Protein composition of Gluconacetobacter diazotrophicus PAL5 cells in exponential growth [1-344 of 688]

Gluconacetobacter diazotrophicus PAL5 is a Gram-negative, nitrogen-fixing acetic acid bacterium that lives inside sugarcane and other plants and promotes their growth. Whole cells were harvested from untreated cultures in exponential growth, and their proteins were extracted and measured by label-free mass spectrometry.

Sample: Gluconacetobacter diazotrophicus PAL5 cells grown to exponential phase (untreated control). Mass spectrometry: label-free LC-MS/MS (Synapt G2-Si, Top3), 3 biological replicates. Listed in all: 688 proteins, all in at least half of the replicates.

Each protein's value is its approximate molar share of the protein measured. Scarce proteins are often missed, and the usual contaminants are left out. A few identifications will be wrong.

rank	symbol	accession	description	share (%)
1	omp	A9HB05	Peptidoglycan-associated protein	1.9
2	tuf	A9H3R7	Elongation factor Tu	1.5
3	gap	A9HM29	Glyceraldehyde-3-phosphate dehydrogenase	1.4
4	GDI2185	P84838	Outer membrane protein	1.2
5	GDI0576	A9H8D6	Alkyl hydroperoxide reductase/ Thiol specific antioxidant/ Mal allergen	1.2
6	ppa	A9H4G5	Inorganic pyrophosphatase	1.2
7	groEL1	A9HK37	Chaperonin GroEL 1	1.2
8	rbsB	A9HPB9	Periplasmic binding protein/LacI transcriptional regulator	1
9	GDI1471	A9HFV5	TonB-dependent Receptor protein	0.86
10	katA	A9GZZ4	Catalase	0.84
11	gnd	A9H324	6-phosphogluconate dehydrogenase, decarboxylating	0.79
12	xylF	A9HNP0	D-xylose ABC transporter, periplasmic substrate-binding protein	0.78
13	pgk	A9HM30	Phosphoglycerate kinase	0.75
14	GDI1237	A9HE38	Putative tonB-dependent receptor	0.74
15	GDI2634	A9HPE1	Extracellular solute-binding protein family 1	0.73
16	glnA	A9H7Z5	Glutamine synthetase	0.68
17	GDI1338	A9HEU6	Putative tonB-dependent receptor	0.67
18	glpK	A9HHY3	Glycerol kinase	0.64
19	mip	A9HIQ1	Peptidyl-prolyl cis-trans isomerase	0.62
20	GDI1962	A9HJG8	Glutaredoxin	0.62
21	glpX	A9HCQ2	Fructose-1,6-bisphosphatase	0.61
22	adhB	A9HK15	Gluconate 2-dehydrogenase (Acceptor)	0.61
23	rpsH	A9H3M1	Small ribosomal subunit protein uS8	0.56
24	rplE	A9H3M8	50S ribosomal protein L5	0.55
25	GDI1197	A9HDT4	D-2-hydroxyacid dehydrogensase	0.55
26	tolB	A9HB04	Tol-Pal system protein TolB	0.54
27	tktA	A9H317	Transketolase	0.54
28	rpsB	A9HRQ9	Small ribosomal subunit protein uS2	0.52
29	exbB	A9HF70	Biopolymer transport exbB protein	0.52
30	dnaK	A9HEA3	Chaperone protein DnaK	0.52
31	GDI1303	A9HEK6	Serine protease	0.51
32	gpmI	A9H397	2,3-bisphosphoglycerate-independent phosphoglycerate mutase	0.51
33	eno	A9HJ75	Enolase	0.51
34	GDI0591	A9H8H8	DUF3035 domain-containing protein	0.51
35	aldA	A9H4V7	Aldehyde Dehydrogenase	0.5
36	atpA	A9H9A4	ATP synthase subunit alpha	0.5
37	exoN	A9HJ15	UTP--glucose-1-phosphate uridylyltransferase	0.49
38	rpsI	A9H812	30S ribosomal protein S9	0.49
39	tig	A9HRV7	Trigger factor	0.49
40	GDI1200	A9HDU1	Oxidoreductase domain protein	0.49
41	pcm	A9HI07	Protein-L-isoaspartate O-methyltransferase	0.48
42	cspE	A9HIW8	Cold shock-like protein cspE	0.48
43	GDI0740	A9HAF3	Oxidoreductase	0.45
44	GDI0354	A9H577	Putative periplasmic binding proteins	0.45
45	groS	A9HK46	10 kDa chaperonin	0.44
46	sodB	A9HL14	Superoxide dismutase	0.43
47	rplI	A9H1M3	Large ribosomal subunit protein bL9	0.43
48	GDI0628	A9H8S7	Inositol-3-phosphate synthase	0.43
49	rbtD	A9HPG2	Putative ribitol 2-dehydrogenase	0.42
50	sucB	A9HFG9	Dihydrolipoyllysine-residue succinyltransferase component of 2-oxoglutarate dehydrogenase complex	0.41
51	rplY	A9HC01	Large ribosomal subunit protein bL25	0.41
52	rpsA	A9H459	30S ribosomal protein S1	0.41
53	fbaB	A9H6A5	Fructose-bisphosphate aldolase class 1	0.4
54	GDI1670	A9HHA4	Conserved protein	0.4
55	GDI0691	A9H995	Gluconate 5-dehydrogenase	0.39
56	GDI3901	A9HT68	Conjugal transfer	0.39
57	pykA	A9HEH3	Pyruvate kinase	0.38
58	rpsE	A9H3L2	Small ribosomal subunit protein uS5	0.38
59	GDI2392	A9HMQ3	Uncharacterized protein	0.38
60	minD	A9HLY3	Site-determining protein	0.37
61	GDI3906	A9HT76	YMGG-like Gly-zipper domain-containing protein	0.37
62	ydfG	A9H4E8	NADP-dependent L-serine/L-allo-threonine dehydrogenase	0.36
63	cyoA	A9HK01	Ubiquinol oxidase subunit 2	0.36
64	rplA	A9H3T0	Large ribosomal subunit protein uL1	0.34
65	GDI3025	A9HRR8	RNA-metabolising metallo-beta-lactamase protein	0.33
66	rplL	A9H3S4	Large ribosomal subunit protein bL12	0.33
67	GDI3107	A9HSA5	Putative thioredoxin protein	0.33
68	GDI2329	A9HM79	Conserved protein	0.32
69	acnA	A9HEZ2	Aconitate hydratase	0.32
70	etfA	A9HEE9	Electron transfer flavoprotein alpha subunit	0.32
71	adhA	A9HK12	Alcohol dehydrogenase [acceptor]	0.32
72	GDI0290	A9H332	Cof-like hydrolase	0.32
73	GDI1883	A9HIX3	Conserved protein	0.32
74	rplJ	A9H3S7	Large ribosomal subunit protein uL10	0.31
75	GDI1238	A9HE41	PKHD-type hydroxylase GDI1238/Gdia_1949	0.31
76	accB	A9HEX3	Biotin carboxyl carrier protein of acetyl-CoA carboxylase	0.31
77	GDI3349	A9H3A3	Carboxy-terminal protease protein	0.31
78	GDI0777	A9HAP4	Surface antigen protein	0.3
79	GDI3149	A9H090	Dipeptidyl-peptidase	0.3
80	rpoA	A9H3I9	DNA-directed RNA polymerase subunit alpha	0.3
81	GDI1147	A9HDE6	Pyridine nucleotide-disulphide oxidoreductase	0.29
82	GDI3136	A9HSH2	Conserved protein	0.29
83	atpD	A9H9A8	ATP synthase subunit beta	0.29
84	GDI1467	A9HFU5	Aminopeptidase	0.29
85	ndk	A9HJV3	Nucleoside diphosphate kinase	0.29
86	LysR	A9H0A8	Transcriptional regulator LysR	0.29
87	rplD	A9H3R2	Large ribosomal subunit protein uL4	0.28
88	tal	A9H320	Transaldolase	0.28
89	etfB	A9HEE6	Electron transfer flavoprotein subunit beta	0.28
90	fxdB	A9HMI7	Putative 2Fe-2S ferredoxin	0.28
91	accA	A9HL57	Acetyl-coenzyme A carboxylase carboxyl transferase subunit alpha	0.28
92	GDI3141	A9H070	Phosphoglucomutase/phosphomannomutase alpha/beta/alpha domain I	0.27
93	GDI2637	A9HPE7	ABC transporter related	0.27
94	PBP	A9H9X2	Phosphate-binding protein PstS	0.27
95	pgl	A9H335	6-phosphogluconolactonase	0.27
96	ahpD	A9H8D2	Alkyl hydroperoxide reductase AhpD	0.27
97	GDI3718	A9H7M7	Putative tonB-dependent receptor protein	0.27
98	atpG	A9H9A6	ATP synthase gamma chain	0.26
99	dnaJ	A9HAH3	Chaperone protein dnaJ	0.26
100	glcK	A9HIS0	Glucokinase protein	0.26
101	GDI1887	A9HIY5	3-oxoacyl-[acyl-carrier-protein] reductase	0.26
102	GDI3233	A9H0V0	Universal stress protein	0.26
103	pgm	A9HSH5	Phosphoglucomutase	0.26
104	aatA	A9HSE9	Aminotransferase	0.25
105	clp	A9HRV4	ATP-dependent Clp protease proteolytic subunit	0.25
106	adk	A9H3J9	Adenylate kinase	0.25
107	cynT	A9HL77	Carbonic anhydrase	0.25
108	GDI3260	A9H134	Pyrrolo-quinoline quinone	0.25
109	rplC	A9H3R5	Large ribosomal subunit protein uL3	0.24
110	GDI2026	A9HJX9	Uncharacterized protein	0.24
111	GDI1046	A9HCT2	YfdX protein	0.24
112	bcp	A9H3W7	Alkyl hydroperoxide reductase/ Thiol specific antioxidant/ Mal allergen	0.24
113	OmpW	A9HED6	OmpW family protein	0.24
114	rplW	A9H3Q8	Large ribosomal subunit protein uL23	0.24
115	GDI1652	A9HH55	Glycosyl transferase	0.24
116	trpA	A9HE84	Tryptophan synthase alpha chain	0.24
117	GDI0667	A9H932	TonB-dependent receptor	0.24
118	clpP	A9HCR1	ATP-dependent Clp protease proteolytic subunit	0.23
119	nusG	A9H988	Transcription termination/antitermination protein NusG	0.23
120	secB	A9HK92	Protein-export protein SecB	0.23
121	pyrH	A9HKW8	Uridylate kinase	0.23
122	GDI1201	A9HDU3	UPF0303 protein GDI1201	0.22
123	deoD	A9HK57	S-methyl-5'-thioadenosine phosphorylase	0.22
124	tst	A9HRQ5	Elongation factor Ts	0.22
125	fliN	A9HHD1	Flagellar motor switch protein FliN	0.22
126	fabF	A9HRD7	3-oxoacyl-[acyl-carrier-protein] synthase 2	0.22
127	GDI1991	A9HJQ1	Isocitrate dehydrogenase (NAD(+))	0.22
128	rplK	A9H3T4	Large ribosomal subunit protein uL11	0.22
129	GDI0232	A9H2N2	Flavin oxidoreductase	0.22
130	GDI2570	A9HNW8	PRC-barrel protein	0.21
131	GDI1830	A9HII7	Citrate synthase	0.21
132	GDI0883	A9HBK6	Lipase protein	0.21
133	ggt	A9HM18	Gamma-glutamyltranspeptidase	0.21
134	fabG	A9HRE0	3-oxoacyl-[acyl-carrier-protein] reductase	0.21
135	argG	A9HIQ4	Argininosuccinate synthase	0.21
136	ctrA	A9HMV6	Putative polysaccharide export protein	0.2
137	zwf	A9HFE6	Glucose-6-phosphate 1-dehydrogenase	0.2
138	ilvE	A9HNB7	Branched-chain-amino-acid aminotransferase	0.2
139	argD	A9HFT8	Acetylornithine aminotransferase	0.2
140	GDI3246	A9H0Y9	Leucine-binding protein domain-containing protein	0.2
141	cysB	A9HAE5	Cysteine synthase	0.2
142	metK	A9HE98	S-adenosylmethionine synthase	0.2
143	trxA	A9HA92	Thioredoxin	0.2
144	purA	A9HLQ1	Adenylosuccinate synthetase	0.2
145	glnK	A9HMD4	Nitrogen regulatory protein P-II	0.19
146	tpiA	A9HJ86	Triosephosphate isomerase	0.19
147	msrA	A9HI15	Peptide methionine sulfoxide reductase MsrA	0.19
148	GDI2378	A9HMM0	Aminopeptidase	0.19
149	GDI2279	A9HLW8	Putative short-chain dehydrogenase	0.19
150	purS	A9HJF5	Phosphoribosylformylglycinamidine synthase subunit PurS	0.19
151	guaB	A9HID1	Inosine-5'-monophosphate dehydrogenase	0.19
152	GDI0061	A9GZU8	Conservev protein	0.19
153	ubiE	A9HI27	Ubiquinone/menaquinone biosynthesis C-methyltransferase UbiE	0.19
154	acrA	A9HEF9	Efflux transporter, RND family, MFP subunit	0.18
155	GDI0231	A9H2M9	Putative 3-oxoacyl-[acyl-carrier-protein] reductase	0.18
156	gcvT	A9HM51	Glycine cleavage system aminomethyltransferase T	0.18
157	nadA	A9H8C0	Quinolinate synthase A	0.18
158	gabD	A9H549	Succinate-semialdehyde dehydrogenase	0.18
159	GDI2062	A9HK76	Periplasmic binding protein	0.18
160	cpo	A9H000	Alpha/beta hydrolase, chloride peroxidase	0.18
161	cheY	A9HHG3	Putative chemotaxis protein cheY	0.18
162	GDI0184	A9H2A4	Thioredoxin protein	0.18
163	GDI0798	A9HAV2	Probable transcriptional regulatory protein GDI0798	0.18
164	GDI1617	A9HGX3	Probable phosphoketolase	0.18
165	GDI1453	A9HFQ7	Conserved protein	0.18
166	GDI2298	A9HM21	Putative oxidoreductase	0.18
167	metQ	A9HPJ3	Lipoprotein	0.18
168	pyrE	A9HII0	Orotate phosphoribosyltransferase	0.18
169	GDI3881	A9HSZ4	Conjugal transfer protein	0.18
170	GDI2939	A9HRD5	Ysc84 actin-binding domain-containing protein	0.18
171	GDI1838	A9HIK8	DSBA oxidoreductase	0.18
172	hfq	A9HLS1	RNA-binding protein Hfq	0.18
173	GDI2435	A9HN12	Putative glycyl aminopeptidase	0.17
174	sucC	A9HFH1	Dihydrolipoyl dehydrogenase	0.17
175	rplF	A9H3L8	Large ribosomal subunit protein uL6	0.17
176	GDI1310	A9HEM3	Cytokinin riboside 5'-monophosphate phosphoribohydrolase	0.17
177	GDI1250	A9HE73	Putative L-asparaginase II protein	0.17
178	opgG	A9HBM4	Glucans biosynthesis protein G	0.16
179	GDI2177	A9HL46	Rieske (2Fe-2S) domain protein	0.16
180	sufC	A9HRY6	FeS assembly protein SufC	0.16
181	GDI0415	A9H5P1	Bacteriocin protein	0.16
182	gpmB	A9HBZ6	Phosphoglycerate mutase	0.16
183	GDI3430	A9H3X9	Uncharacterized protein	0.16
184	gatA	A9HRI9	Glutamyl-tRNA(Gln) amidotransferase subunit A	0.16
185	GDI1460	A9HFS9	Lipoprotein	0.16
186	GDI2289	A9HLZ7	Glycosyl transferase group 1	0.16
187	fabD	A9HRE1	Malonyl CoA-acyl carrier protein transacylase	0.16
188	rplP	A9H3P2	Large ribosomal subunit protein uL16	0.16
189	GDI0874	A9HBI3	PEBP family protein	0.15
190	GDI1413	A9HFF9	Alkyl hydroperoxide reductase AhpD	0.15
191	argC	A9HLR0	N-acetyl-gamma-glutamyl-phosphate reductase	0.15
192	ftsZ	A9H0K4	Cell division protein FtsZ	0.15
193	GDI1307	A9HEL6	Peptidase	0.15
194	nuoB2	A9HRU3	NADH-quinone oxidoreductase subunit B 2	0.15
195	gpH	A9HI43	Phosphoglycolate phosphatase	0.15
196	GDI0826	A9HB55	Ferritin Dps family protein	0.15
197	dfrA	A9HGZ6	Hopanoid-associated sugar epimerase	0.15
198	glyA	A9HRP5	Serine hydroxymethyltransferase	0.15
199	tolR	A9HAZ8	Protein TolR	0.15
200	sucD	A9HRF1	Succinate--CoA ligase	0.14
201	glk	A9HI04	Glucokinase	0.14
202	atpC	A9H9B1	ATP synthase epsilon chain	0.14
203	GDI3536	A9H4T2	Electron transport protein SCO1/SenC	0.14
204	rplS	A9HS58	Large ribosomal subunit protein bL19	0.14
205	yaeT	A9HKV0	Outer membrane protein assembly factor BamA	0.14
206	GDI3713	A9H7L3	Putative TonB-dependent receptor	0.14
207	sufS	A9HRY2	Cysteine desulfurase	0.14
208	GDI2194	A9HL93	NADP oxidoreductase coenzyme F420-dependent	0.14
209	GDI0283	A9H314	Conserved protein	0.14
210	nadC	A9H8C5	Nicotinate-nucleotide pyrophosphorylase	0.14
211	icd	A9HBR3	Isocitrate dehydrogenase	0.14
212	gcvH	A9HM50	Glycine cleavage system H protein	0.14
213	GDI0041	A9GZP4	OmpA/MotB domain protein	0.14
214	rplN	A9H3N4	Large ribosomal subunit protein uL14	0.14
215	pdhB	A9HJA9	Pyruvate dehydrogenase E1 component subunit beta	0.14
216	glnB	A9H7Z8	Putative nitrogen regulatory protein	0.14
217	dadA	A9HMX8	D-amino acid dehydrogenase	0.14
218	GDI1484	A9HFY5	NAD(P)H dehydrogenase (quinone)	0.14
219	tkrA	A9H3Y4	2-ketogluconate reductase	0.14
220	dnaN	A9HI34	Beta sliding clamp	0.13
221	nifU	A9HFA7	Putative nitrogen fixation protein	0.13
222	folD	A9HEL1	Bifunctional protein FolD	0.13
223	GDI3078	A9HS35	Lipoprotein SmpA/OmlA family	0.13
224	psd	A9H1G5	Phosphatidylserine decarboxylase proenzyme	0.13
225	GDI0909	A9HBS7	Endoribonuclease L-PSP	0.13
226	rimP	A9HF10	Ribosome maturation factor RimP	0.13
227	GDI1198	A9HDT5	Putative 2-keto-4-pentenoate hydratase-like	0.13
228	rfbC	A9H3H9	dTDP-4-dehydrorhamnose 3,5-epimerase	0.13
229	GDI0549	A9H861	Putative Ubiquinol-cytochrome c reductase	0.13
230	GDI0718	A9HA97	Fe-S protein, radical SAM family	0.13
231	degP	A9HBK9	Periplasmic serine endoprotease DegP-like	0.13
232	GDI3103	A9HS96	Conserved protein	0.13
233	GDI0863	A9HBE7	Putative haloacid dehalogenase-like hydrolase	0.13
234	GDI1748	A9HHW9	Uncharacterized protein	0.13
235	cheB	A9HHG0	Chemotaxis response regulator protein-glutamate methylesterase	0.12
236	GDI3615	A9H6W0	Lipoprotein	0.12
237	dcd	A9HFN2	dCTP deaminase	0.12
238	GDI2948	A9HRE6	Putative metallopeptidase	0.12
239	asd	A9HFE5	Aspartate-semialdehyde dehydrogenase	0.12
240	greA	A9H1Q0	Transcription elongation factor GreA	0.12
241	GDI2227	A9HLI4	Putative iron-sulfur assembly protein	0.12
242	GDI2593	A9HP28	Putative Antibiotic biosynthesis monooxygenase	0.12
243	purH	A9HDN9	Bifunctional purine biosynthesis protein PurH	0.12
244	GDI0945	A9HC24	Endoribonuclease L-PSP	0.12
245	oprB	A9HPF6	Porin	0.12
246	otsB	A9HBU3	Trehalose 6-phosphate phosphatase	0.12
247	GDI2348	A9HMC5	Putative amidohydrolase	0.12
248	GDI0701	A9H9B9	Conserved protein	0.12
249	GDI2293	A9HM07	Uncharacterized protein	0.11
250	leuA	A9HMA2	2-isopropylmalate synthase	0.11
251	GDI1033	A9HCQ4	Homoserine dehydrogenase	0.11
252	serS	A9HLG2	Serine--tRNA ligase	0.11
253	rpiA	A9H338	Ribose-5-phosphate isomerase A	0.11
254	GDI3361	A9H3D7	Uncharacterized protein	0.11
255	ispDF	A9HLU2	Bifunctional enzyme IspD/IspF	0.11
256	GDI0772	A9HAN0	Protease protein	0.11
257	cobS	A9HJ01	Putative aerobic cobaltochelatase cobS subunit	0.11
258	ispE	A9HAC0	4-diphosphocytidyl-2-C-methyl-D-erythritol kinase	0.11
259	GDI2054	A9HK54	Carboxymethylenebutenolidase	0.11
260	carA	A9H1P4	Carbamoyl-phosphate synthase small chain	0.11
261	GDI1480	A9HFX5	Cysteine synthase	0.11
262	GDI0711	A9H9C9	Ferredoxin--NADP reductase	0.11
263	GDI0018	A9GZH7	Nitrilase/cyanide hydratase	0.11
264	sseA	A9HJI4	3-mercaptopyruvate sulfurtransferase	0.11
265	adhC	A9HNN4	Alcohol dehydrogenase zinc-binding domain protein	0.11
266	dapA	A9HIW2	4-hydroxy-tetrahydrodipicolinate synthase	0.11
267	ffh	A9HS68	Signal recognition particle protein	0.11
268	rpsS	A9H3Q2	Small ribosomal subunit protein uS19	0.11
269	groEL2	A9HPH6	Chaperonin GroEL 2	0.11
270	GDI3357	A9H3C6	ATPase associated with various cellular activities AAA_3	0.1
271	purM	A9HJV0	Phosphoribosylformylglycinamidine cyclo-ligase	0.1
272	araB	A9HPD7	Ribulokinase	0.1
273	sdhA	A9HFD7	Succinate dehydrogenase flavoprotein subunit	0.1
274	GDI0687	A9H986	ABC-type transport auxiliary lipoprotein component domain-containing protein	0.1
275	moaB	A9HAM8	Molybdenum cofactor biosynthesis protein B	0.1
276	GDI3451	A9H438	Insulinase protein	0.1
277	nouC	A9HRU1	NADH-quinone oxidoreductase subunit C	0.1
278	thrC	A9HKE7	Threonine synthase	0.1
279	GDI2180	A9HL54	Molybdopterin binding domain	0.1
280	thiG	A9HI56	Thiazole synthase	0.1
281	ubiG	A9HJ43	Ubiquinone biosynthesis O-methyltransferase	0.1
282	argF	A9HFT5	Ornithine carbamoyltransferase	0.1
283	GDI1243	A9HE55	Enoyl-CoA hydratase/isomerase	0.1
284	argB	A9HKR8	Acetylglutamate kinase	0.1
285	GDI3879	A9HSY7	Putative conjugal transfer	0.1
286	GDI2113	A9HKL6	NADH dehydrogenase (Ubiquinone)	0.1
287	fusA	A9HS02	Elongation factor G	0.098
288	GDI2179	A9HL52	Transcriptional regulator, IclR family/regucalcin	0.098
289	adh	A9HNA5	Alcohol dehydrogenase	0.097
290	GDI1388	A9HF98	Putative regulatory protein	0.097
291	GDI1836	A9HIK2	Acetyl-CoA hydrolase	0.097
292	proS	A9HRR5	Proline--tRNA ligase	0.097
293	lpxA	A9HKU0	Acyl-[acyl-carrier-protein]--UDP-N-acetylglucosamine O-acyltransferase	0.096
294	mtlK	A9HBL5	Mannitol 2-dehydrogenase	0.094
295	GDI2784	A9HQE8	Putative dehydrogenase	0.094
296	murB	A9H0J6	Multifunctional fusion protein	0.093
297	panB	A9H9N2	3-methyl-2-oxobutanoate hydroxymethyltransferase	0.093
298	GDI3467	A9H481	Nucleoid-associated protein GDI3467/Gdia_2910	0.092
299	GDI1850	A9HIN7	Transcriptional regulator, CarD family	0.091
300	GDI2175	A9HL42	Preprotein translocase, YajC subunit	0.091
301	GDI0074	A9GZY4	Putative nitroreductase family protein	0.091
302	GDI0159	A9H246	Dehydrogenase (Zinc-binding alcohol dehydrogenase)	0.091
303	bamD	A9H0L0	Outer membrane protein assembly factor BamD	0.09
304	GDI1707	A9HHL5	Type II and III secretion system protein	0.089
305	GDI2048	A9HK34	Cold-shock DNA-binding domain protein	0.089
306	azoR	A9H9I9	FMN-dependent NADH:quinone oxidoreductase	0.089
307	GDI2521	A9HNM4	Putative TonB-dependent receptor	0.088
308	htpG	A9HLJ9	Chaperone protein HtpG	0.088
309	GDI1999	A9HJS1	Uncharacterized protein	0.088
310	GDI1720	A9HHP4	Putative pyruvate dehydrogenase E2 component	0.088
311	hslV	A9H1A3	ATP-dependent protease subunit HslV	0.088
312	GDI1456	A9HFR4	Two-component response regulator	0.088
313	GDI0031	A9GZL6	Uncharacterized protein	0.088
314	GDI0186	A9H2A8	Zinc-type alcohol dehydrogenase-like protein	0.088
315	pyrD	A9HBE5	Dihydroorotate dehydrogenase (quinone)	0.088
316	hemB	A9HRP9	Delta-aminolevulinic acid dehydratase	0.088
317	aroA	A9H466	3-phosphoshikimate 1-carboxyvinyltransferase	0.088
318	GDI3324	A9H1K4	FAD linked oxidase domain protein	0.087
319	GDI1803	A9HIB1	PrkA serine protein kinase	0.087
320	truB	A9HF26	tRNA pseudouridine synthase B	0.087
321	GDI2456	A9HN63	Putative L-amino-acid oxidase	0.086
322	mauB	A9H2X8	Methylamine dehydrogenase heavy chain	0.086
323	GDI3450	A9H435	Putative penicillin-binding protein	0.086
324	GDI1473	A9HFV9	Putative D-3-phosphoglycerate dehydrogenase	0.086
325	GDI1931	A9HJ83	Preprotein translocase, SecG subunit	0.085
326	hemF	A9HK65	Oxygen-dependent coproporphyrinogen-III oxidase	0.085
327	GDI2118	A9HKM9	Putative ABC transporter ATP-binding protein in rpoN region	0.085
328	GDI0785	A9HAR7	Conserved protein	0.085
329	GDI0529	A9H806	Putative membrane protein	0.084
330	leuC	A9HS56	3-isopropylmalate dehydratase large subunit	0.084
331	xthA	A9HIE6	Exodeoxyribonuclease III Xth	0.084
332	suhB	A9H6E0	Inositol-1-monophosphatase	0.084
333	hisZ	A9HLQ2	ATP phosphoribosyltransferase regulatory subunit	0.083
334	thiO	A9HI52	Thiamine biosynthesis oxidoreductase thiO	0.083
335	lpdA	A9HJB6	Dihydrolipoyl dehydrogenase	0.083
336	GDI3508	A9H4L1	Putative autotransporter protein	0.083
337	GDI0738	A9HAE9	Rhodanese domain-containing protein	0.083
338	nouE	A9HRT6	NADH-quinone oxidoreductase chain E	0.083
339	accC	A9HEX0	Biotin carboxylase protein	0.083
340	ispA	A9HIR3	Geranyltranstransferase	0.082
341	GDI3113	A9HSC1	Uncharacterized protein	0.082
342	glpD	A9HHX8	Glycerol-3-phosphate dehydrogenase	0.082
343	cysQ	A9H1J6	3'(2'),5'-bisphosphate nucleotidase CysQ	0.081
344	nouG	A9HRT3	NADH-quinone oxidoreductase	0.081

Near the top are envelope proteins such as a peptidoglycan-associated lipoprotein and an outer membrane protein, alongside elongation factor Tu, glyceraldehyde-3-phosphate dehydrogenase and the GroEL chaperonin. Several TonB-dependent outer membrane receptors are also among the more abundant proteins. So are periplasmic solute-binding proteins and a membrane-bound gluconate 2-dehydrogenase, which fits the oxidative sugar metabolism typical of acetic acid bacteria.